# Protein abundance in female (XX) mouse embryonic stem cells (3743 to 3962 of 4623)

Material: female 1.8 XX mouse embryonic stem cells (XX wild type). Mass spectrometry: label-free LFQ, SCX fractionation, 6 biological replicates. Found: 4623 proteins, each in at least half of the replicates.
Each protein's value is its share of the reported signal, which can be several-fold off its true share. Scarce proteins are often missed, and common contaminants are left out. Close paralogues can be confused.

Gene name,Protein id,Description,Amount (ppm),Found in
Scfd2,Q8BTY8,Sec1 family domain-containing protein 2,5.4,5/6
Chd7,A2AJK6,Chromodomain-helicase-DNA-binding protein 7,5.4,6/6
Tdrp,Q8C5P7,Testis development-related protein,5.4,6/6
Fkbp11,Q9D1M7,Peptidyl-prolyl cis-trans isomerase FKBP11,5.4,6/6
Dph5,Q9CWQ0,Diphthine methyl ester synthase,5.3,4/6
Riok3,Q9DBU3,Serine/threonine-protein kinase RIO3,5.3,5/6
Vamp8,O70404,Vesicle-associated membrane protein 8,5.3,6/6
Ppp1r9b,Q6R891,Neurabin-2,5.3,6/6
Fdx1,P46656,"Adrenodoxin, mitochondrial",5.3,4/6
Atad2b,E9Q166,"ATPase family, AAA domain containing 2B",5.3,6/6
Gja1,P23242,Gap junction alpha-1 protein,5.3,6/6
Maz,P56671,Myc-associated zinc finger protein,5.3,6/6
Oxnad1,Q8VE38,Oxidoreductase NAD-binding domain-containing protein 1,5.3,6/6
Nsmce2,Q91VT1,E3 SUMO-protein ligase NSE2,5.3,6/6
Ppp6r1,Q7TSI3,Serine/threonine-protein phosphatase 6 regulatory subunit 1,5.3,6/6
Ranbp10,Q6VN19,Ran-binding protein 10,5.3,6/6
Nipbl,Q6KCD5,Nipped-B-like protein,5.3,6/6
Taf5l,Q91WQ5,TAF5-like RNA polymerase II p300/CBP-associated factor-associated factor 65 kDa subunit 5L,5.3,6/6
Ptpn12,P35831,Tyrosine-protein phosphatase non-receptor type 12,5.3,6/6
Slc25a22,Q9D6M3,Mitochondrial glutamate carrier 1,5.3,6/6
Mrps18a,Q99N85,Large ribosomal subunit protein mL66,5.3,5/6
Rock2,P70336,Rho-associated protein kinase 2,5.3,6/6
Zfx,P17012,Zinc finger X-chromosomal protein,5.3,5/6
Hars2,Q99KK9,"Histidine--tRNA ligase, mitochondrial",5.3,6/6
Anapc10,Q8K2H6,Anaphase-promoting complex subunit 10,5.2,6/6
Rbmx2,Q8R0F5,"RNA-binding motif protein, X-linked 2",5.2,4/6
Cdkal1,Q91WE6,Threonylcarbamoyladenosine tRNA methylthiotransferase,5.2,6/6
Tbc1d10a,P58802,TBC1 domain family member 10A,5.2,6/6
Myo1e,E9Q634,Unconventional myosin-Ie,5.2,6/6
Cnot4,Q8BT14,CCR4-NOT transcription complex subunit 4,5.2,6/6
Rcor1,Q8CFE3,REST corepressor 1,5.2,6/6
Necap2,Q9D1J1,Adaptin ear-binding coat-associated protein 2,5.2,5/6
Pak1,O88643,Serine/threonine-protein kinase PAK 1,5.2,6/6
Ldlr,P35951,Low-density lipoprotein receptor,5.2,6/6
Lemd3,Q9WU40,Inner nuclear membrane protein Man1,5.2,6/6
Cep192,E9Q4Y4,Centrosomal protein 192,5.2,6/6
Dync1li2,Q6PDL0,Cytoplasmic dynein 1 light intermediate chain 2,5.2,5/6
Polr1f,Q78WZ7,DNA-directed RNA polymerase I subunit RPA43,5.2,6/6
Atg5,Q99J83,Autophagy protein 5,5.2,6/6
Emc3,Q99KI3,ER membrane protein complex subunit 3,5.2,6/6
Rpia,P47968,Ribose-5-phosphate isomerase,5.2,6/6
Itch,Q8C863,E3 ubiquitin-protein ligase Itchy,5.2,6/6
Alg2,Q9DBE8,"Alpha-1,3/1,6-mannosyltransferase ALG2",5.2,5/6
Psmf1,Q8BHL8,Proteasome inhibitor PI31 subunit,5.2,5/6
Hsd17b11,Q9EQ06,Estradiol 17-beta-dehydrogenase 11,5.1,6/6
Grb7,Q03160,Growth factor receptor-bound protein 7,5.1,6/6
Hras,Q61411,GTPase HRas,5.1,6/6
Scml2,B1AVB3,Scm polycomb group protein like 2,5.1,6/6
Ankrd13a,Q80UP5,Ankyrin repeat domain-containing protein 13A,5.1,6/6
Flot2,Q60634,Flotillin-2,5.1,6/6
Taok1,Q5F2E8,Serine/threonine-protein kinase TAO1,5.1,6/6
Rmi1,Q9D4G9,RecQ-mediated genome instability protein 1,5.1,5/6
Rhpn2,Q8BWR8,Rhophilin-2,5.1,6/6
Ecsit,Q9QZH6,"Evolutionarily conserved signaling intermediate in Toll pathway, mitochondrial",5.1,6/6
Maco1,Q7TQE6,Macoilin,5,6/6
Spc24,Q9D083,Kinetochore protein Spc24,5,6/6
Aftph,Q80WT5,Aftiphilin,5,6/6
Prpf18,Q8BM39,Pre-mRNA-splicing factor 18,5,6/6
Msra,Q9D6Y7,Mitochondrial peptide methionine sulfoxide reductase,5,6/6
Nek7,Q9ES74,Serine/threonine-protein kinase Nek7,5,6/6
Ube2h,P62257,Ubiquitin-conjugating enzyme E2 H,5,6/6
Mindy1,Q76LS9,Ubiquitin carboxyl-terminal hydrolase MINDY-1,5,6/6
Arid4b,A2CG63,AT-rich interactive domain-containing protein 4B,5,4/6
Syce1,Q9D495,Synaptonemal complex central element protein 1,5,5/6
Ipo8,Q7TMY7,Importin-8,5,6/6
Tmed4,Q8R1V4,Transmembrane emp24 domain-containing protein 4,5,5/6
Trmt10a,Q8C1Z8,tRNA methyltransferase 10 homolog A,5,5/6
Arid2,E9Q7E2,AT-rich interactive domain-containing protein 2,5,5/6
Ddah1,Q9CWS0,"N(G),N(G)-dimethylarginine dimethylaminohydrolase 1",5,6/6
Esyt2,Q3TZZ7,Extended synaptotagmin-2,4.9,6/6
Pcbp3,P57722,Poly(rC)-binding protein 3,4.9,5/6
Agpat4,Q8K4X7,1-acyl-sn-glycerol-3-phosphate acyltransferase delta,4.9,6/6
Reep4,Q8K072,Receptor expression-enhancing protein 4,4.9,6/6
Gusb,P12265,Beta-glucuronidase,4.9,6/6
Lrp1b,Q9JI18,Low-density lipoprotein receptor-related protein 1B,4.9,5/6
Rab5b,P61021,Ras-related protein Rab-5B,4.9,4/6
Aldh1b1,Q9CZS1,"Aldehyde dehydrogenase X, mitochondrial",4.9,3/6
Ccnk,O88874,Cyclin-K,4.9,5/6
Ccnt2,Q7TQK0,Cyclin-T2,4.9,6/6
Mideas,E9Q2I4,Mitotic deacetylase associated SANT domain protein,4.9,6/6
Dazl,Q64368,Deleted in azoospermia-like,4.9,6/6
Stk3,Q9JI10,Serine/threonine-protein kinase 3,4.9,6/6
Asf1a,Q9CQE6,Histone chaperone ASF1A,4.9,5/6
Dnajc3,Q91YW3,DnaJ homolog subfamily C member 3,4.9,3/6
Limd2,Q8BGB5,LIM domain-containing protein 2,4.9,4/6
Hdhd5,Q91WM2,Haloacid dehalogenase-like hydrolase domain-containing 5,4.9,6/6
Eya3,P97480,Protein phosphatase EYA3,4.8,6/6
Ogfr,Q99PG2,Opioid growth factor receptor,4.8,6/6
Borcs5,Q9D920,BLOC-1-related complex subunit 5,4.8,6/6
Ank3,G5E8K5,Ankyrin-3,4.8,6/6
Nudt1,P53368,Oxidized purine nucleoside triphosphate hydrolase,4.8,5/6
Ascc2,Q91WR3,Activating signal cointegrator 1 complex subunit 2,4.8,5/6
Snip1,Q8BIZ6,Smad nuclear-interacting protein 1,4.8,6/6
Ccdc160,Q3UYG1,Coiled-coil domain-containing protein 160,4.8,6/6
Dtd1,Q9DD18,D-aminoacyl-tRNA deacylase 1,4.8,6/6
Kbtbd8,Q3UQV5,Kelch repeat and BTB domain-containing protein 8,4.8,6/6
Cuedc2,Q9CXX9,CUE domain-containing protein 2,4.8,6/6
Vwa8,Q8CC88,von Willebrand factor A domain-containing protein 8,4.8,6/6
Wdr89,Q9D0R9,WD repeat-containing protein 89,4.8,6/6
Stx3,Q64704,Syntaxin-3,4.8,4/6
Slc27a4,Q91VE0,Long-chain fatty acid transport protein 4,4.8,6/6
Ndrg2,Q9QYG0,Protein NDRG2,4.8,6/6
Sec62,Q8BU14,Translocation protein SEC62,4.8,6/6
Dpcd,Q8BPA8,Protein DPCD,4.8,5/6
Ap3s1,Q9DCR2,AP-3 complex subunit sigma-1,4.8,5/6
Alkbh5,Q3TSG4,RNA demethylase ALKBH5,4.8,6/6
Pcyox1,Q9CQF9,Prenylcysteine oxidase 1,4.8,5/6
Cdk13,Q69ZA1,Cyclin-dependent kinase 13,4.8,6/6
Lyplal1,Q3UFF7,Lysophospholipase-like protein 1,4.8,5/6
Ncor2,Q9WU42,Nuclear receptor corepressor 2,4.8,6/6
Inpp5f,Q8CDA1,Phosphatidylinositide phosphatase SAC2,4.8,6/6
Smpd2,O70572,Sphingomyelin phosphodiesterase 2,4.8,6/6
Mprip,P97434,Myosin phosphatase Rho-interacting protein,4.7,6/6
Smg6,P61406,Telomerase-binding protein EST1A,4.7,6/6
Akap13,E9Q394,A-kinase anchor protein 13,4.7,6/6
Sun2,Q8BJS4,SUN domain-containing protein 2,4.7,4/6
Afg3l1,Q920A7,Mitochondrial inner membrane m-AAA protease component AFG3L1,4.7,5/6
Coro2b,Q8BH44,Coronin-2B,4.7,6/6
Tppp3,Q9CRB6,Tubulin polymerization-promoting protein family member 3,4.7,4/6
Dock1,Q8BUR4,Dedicator of cytokinesis protein 1,4.7,4/6
Ank2,Q8C8R3,Ankyrin-2,4.7,6/6
Hpdl,Q8K248,4-hydroxyphenylpyruvate dioxygenase-like protein,4.7,6/6
Mtpap,Q9D0D3,"Poly(A) RNA polymerase, mitochondrial",4.7,4/6
Gmds,Q8K0C9,"GDP-mannose 4,6 dehydratase",4.7,4/6
Spp1,P10923,Osteopontin,4.7,5/6
Scly,Q9JLI6,Selenocysteine lyase,4.7,6/6
Eif4ebp2,P70445,Eukaryotic translation initiation factor 4E-binding protein 2,4.7,5/6
Plbd2,Q3TCN2,Putative phospholipase B-like 2,4.6,4/6
Fbll1,Q80WS3,RNA 2'-O-methyltransferase FBLL1,4.6,5/6
Pop4,Q9CR08,Ribonuclease P protein subunit p29,4.6,5/6
Nbn,Q9R207,Nibrin,4.6,6/6
Thg1l,Q9CY52,Probable tRNA(His) guanylyltransferase,4.6,6/6
Mrgbp,Q9DAT2,MRG/MORF4L-binding protein,4.6,6/6
Pomp,Q9CQT5,Proteasome maturation protein,4.6,6/6
As3mt,Q91WU5,Arsenite methyltransferase,4.6,6/6
Setd6,Q9CWY3,N-lysine methyltransferase SETD6,4.6,6/6
Pkp2,Q9CQ73,Plakophilin-2,4.6,6/6
Dnajc19,Q9CQV7,Mitochondrial import inner membrane translocase subunit TIM14,4.6,5/6
Sh3glb2,Q8R3V5,Endophilin-B2,4.6,6/6
Chrac1,Q9JKP8,Chromatin accessibility complex protein 1,4.6,5/6
Dus2,Q9D7B1,tRNA-dihydrouridine(20) synthase [NAD(P)+]-like,4.6,6/6
Zfc3h1,B2RT41,"Zinc finger, C3H1-type containing",4.5,6/6
Pef1,Q8BFY6,Peflin,4.5,6/6
Spen,Q62504,Msx2-interacting protein,4.5,6/6
Adnp2,Q8CHC8,Activity-dependent neuroprotector homeobox protein 2,4.5,6/6
Csk,P41241,Tyrosine-protein kinase CSK,4.5,6/6
Haus8,Q99L00,HAUS augmin-like complex subunit 8,4.5,6/6
Gmfg,Q9ERL7,Glia maturation factor gamma,4.5,5/6
Ctc1,Q5SUQ9,CST complex subunit CTC1,4.5,5/6
Plod2,Q9R0B9,"Procollagen-lysine,2-oxoglutarate 5-dioxygenase 2",4.5,6/6
Dhrs4,Q99LB2,Dehydrogenase/reductase SDR family member 4,4.5,5/6
Maea,Q4VC33,E3 ubiquitin-protein transferase MAEA,4.5,6/6
Rad54l2,Q99NG0,Helicase ARIP4,4.5,6/6
Mllt10,O54826,Protein AF-10,4.5,6/6
Tax1bp3,Q9DBG9,Tax1-binding protein 3,4.5,4/6
Slc12a4,Q9JIS8,Solute carrier family 12 member 4,4.4,6/6
Sos1,Q62245,Son of sevenless homolog 1,4.4,6/6
Rad18,Q9QXK2,E3 ubiquitin-protein ligase RAD18,4.4,6/6
Mier1,Q5UAK0,Mesoderm induction early response protein 1,4.4,6/6
Khdc4,Q3TCX3,KH homology domain-containing protein 4,4.4,6/6
Nfs1,Q9Z1J3,Cysteine desulfurase,4.4,5/6
Mcee,Q9D1I5,"Methylmalonyl-CoA epimerase, mitochondrial",4.4,6/6
Ube2j2,Q6P073,Ubiquitin-conjugating enzyme E2 J2,4.4,5/6
Clybl,Q8R4N0,"Citramalyl-CoA lyase, mitochondrial",4.4,5/6
Lpcat1,Q3TFD2,Lysophosphatidylcholine acyltransferase 1,4.4,6/6
Tnrc6b,Q8BKI2,Trinucleotide repeat-containing gene 6B protein,4.4,4/6
Pask,Q8CEE6,PAS domain-containing serine/threonine-protein kinase,4.4,6/6
Sh3bgrl,Q9JJU8,Adapter Sh3bgrl,4.4,4/6
Nenf,Q9CQ45,Neudesin,4.3,6/6
Pkp4,Q68FH0,Plakophilin-4,4.3,6/6
Raph1,F2Z3U3,Ras association (RalGDS/AF-6) and pleckstrin homology domains 1,4.3,4/6
Commd9,Q8K2Q0,COMM domain-containing protein 9,4.3,6/6
Mia2,Q91ZV0,Melanoma inhibitory activity protein 2,4.3,6/6
Noa1,Q9JJG9,Nitric oxide-associated protein 1,4.3,6/6
Chchd5,Q9CQP3,Coiled-coil-helix-coiled-coil-helix domain-containing protein 5,4.3,6/6
Vps33b,P59016,Vacuolar protein sorting-associated protein 33B,4.3,5/6
Evi5,P97366,Ecotropic viral integration site 5 protein,4.3,6/6
Qsox2,Q3TMX7,Sulfhydryl oxidase 2,4.3,4/6
Znf655,Q9CZP3,Zinc finger protein 655,4.3,6/6
Mrpl32,Q9DCI9,Large ribosomal subunit protein bL32m,4.3,6/6
Sptlc1,O35704,Serine palmitoyltransferase 1,4.3,4/6
Gpn2,Q8VEJ1,GPN-loop GTPase 2,4.3,5/6
Hspa13,Q8BM72,Heat shock 70 kDa protein 13,4.3,4/6
Tp53rkb,Q99PW4,EKC/KEOPS complex subunit Tp53rkb,4.3,4/6
Znf143,O70230,Zinc finger protein 143,4.3,6/6
Nrde2,Q80XC6,Nuclear exosome regulator NRDE2,4.3,6/6
Mtss1,Q8R1S4,Protein MTSS 1,4.3,6/6
Ndufaf4,Q9D1H6,NADH dehydrogenase [ubiquinone] 1 alpha subcomplex assembly factor 4,4.3,6/6
Rbm4,Q8C7Q4,RNA-binding protein 4,4.2,6/6
Comtd1,Q8BIG7,Catechol O-methyltransferase domain-containing protein 1,4.2,5/6
Focad,A2AKG8,Focadhesin,4.2,6/6
Tbc1d31,Q6NXY1,TBC1 domain family member 31,4.2,4/6
Pxn,Q8VI36,Paxillin,4.2,6/6
Dad1,P61804,Dolichyl-diphosphooligosaccharide--protein glycosyltransferase subunit DAD1,4.2,3/6
Zdhhc13,Q9CWU2,Palmitoyltransferase ZDHHC13,4.2,5/6
Arhgap17,Q3UIA2,Rho GTPase-activating protein 17,4.2,4/6
Usp45,Q8K387,Ubiquitin carboxyl-terminal hydrolase 45,4.2,4/6
Gtf3c3,Q3TMP1,"General transcription factor IIIC, polypeptide 3",4.2,6/6
Ints14,Q8R3P6,Integrator complex subunit 14,4.2,5/6
Ctdspl2,Q8BG15,CTD small phosphatase-like protein 2,4.2,6/6
Ca13,Q9D6N1,Carbonic anhydrase 13,4.2,5/6
Ints10,Q8K2A7,Integrator complex subunit 10,4.2,5/6
Sdf4,Q61112,45 kDa calcium-binding protein,4.2,5/6
Mcrs1,Q99L90,Microspherule protein 1,4.2,5/6
Arrb2,Q91YI4,Beta-arrestin-2,4.2,5/6
Rnaset2b/Rnaset2a,C0HKG6,Ribonuclease T2-B,4.2,4/6
Ciao3,Q7TMW6,Cytosolic iron-sulfur assembly component 3,4.2,6/6
Tarbp1,E9Q368,tRNA (guanosine(18)-2'-O)-methyltransferase TARBP1,4.2,5/6
Mcm10,Q0VBD2,Protein MCM10 homolog,4.2,6/6
Nfkb1,P25799,Nuclear factor NF-kappa-B p105 subunit,4.2,5/6
Yju2,Q9D6J3,Splicing factor YJU2,4.2,5/6
Ticrr,Q8BQ33,Treslin,4.2,6/6
Kin,Q8K339,DNA/RNA-binding protein KIN17,4.2,6/6
Relch,Q148V7,RAB11-binding protein RELCH,4.1,6/6
Sgf29,Q9DA08,SAGA-associated factor 29,4.1,6/6
Chmp1a,Q921W0,Charged multivesicular body protein 1a,4.1,3/6
Prkrip1,Q9CWV6,PRKR-interacting protein 1,4.1,6/6
Nup42,Q8CIC2,Nucleoporin NUP42,4.1,4/6
Cnn2,Q08093,Calponin-2,4.1,6/6
Men1,O88559,Menin,4.1,6/6